## Sus scrofa PGLS 6-phosphogluconolactonase [A0A287APK0]

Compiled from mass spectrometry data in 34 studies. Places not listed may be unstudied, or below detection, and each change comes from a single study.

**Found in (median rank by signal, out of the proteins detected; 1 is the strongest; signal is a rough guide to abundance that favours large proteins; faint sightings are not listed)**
• pancreas [#330 of 6500 (2 studies, 330 to 340)]
• cerebral cortex [#540 of 4600 (1 study)]
• oocytes [#340 of 1700 (1 study)]
• lung [#480 of 2800 (2 studies, 400 to 560)]
• pancreatic ductal organoids [#1000 of 8300 (1 study)]
• caudate nucleus [#820 of 5100 (1 study)]
• lung lower lobe [#670 of 3200 (1 study)]
• peripheral blood mononuclear cells [#640 of 2800 (1 study)]
• lung [#820 of 4200 (2 studies, 460 to 1200)]
• airway leukocytes [#620 of 2400 (1 study)]
• lung upper lobe [#710 of 2900 (1 study)]
• pituitary gland [#1100 of 6400 (1 study)]
• liver [#850 of 3700 (2 studies, 580 to 1100)]
• longissimus dorsi muscle [#1100 of 5100 (1 study)]
• right atrium [#1200 of 5200 (1 study)]
• right ventricle [#1200 of 5000 (1 study)]
• left atrium [#1200 of 5200 (1 study)]
• distal colon [#930 of 3200 (1 study)]
• heart left ventricle [#980 of 3500 (1 study)]
• left ventricle [#1300 of 5000 (1 study)]
• IPEC-J2 cells (Sus scrofa with Salmonella enterica) [#900 of 2100 (1 study)]
• proximal colon [#1200 of 3500 (1 study)]
• sperm [#830 of 1500 (2 studies, 770 to 890)]
• artery [#1000 of 2100 (1 study)]
• fermented sausage (Sus scrofa with Lactococcus lactis) [#1000 of 1900 (1 study)]
• endometrium [#1700 of 5100 (1 study)]
• skeletal muscle [#1300 of 3000 (1 study)]
• granulosa cells [#1500 of 3700 (2 studies, 1100 to 1800)]
• jejunum [#910 of 1300 (1 study)]
• vocal fold [#1000 of 1600 (1 study)]
• breast [#1200 of 2200 (1 study)]
• heart [#1300 of 2400 (1 study)]
• anterior pituitary cells [#2200 of 6400 (1 study)]
• kidney [#1700 of 3300 (1 study)]
• IPEC-J2 cells [#1400 of 2000 (1 study)]
• stomach pylorus [#2000 of 3000 (1 study)]
• duodenum [#2200 of 3500 (1 study)]
• cecum [#2300 of 3500 (1 study)]
• jejunum [#2300 of 3500 (1 study)]

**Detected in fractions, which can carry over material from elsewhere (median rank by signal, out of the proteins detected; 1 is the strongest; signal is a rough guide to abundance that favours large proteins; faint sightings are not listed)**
• kidney, cytosol [#200 of 1600 (1 study)]
• liver, cytosol [#320 of 1300 (1 study)]
• seminal plasma, extracellular vesicles [#510 of 1700 (1 study)]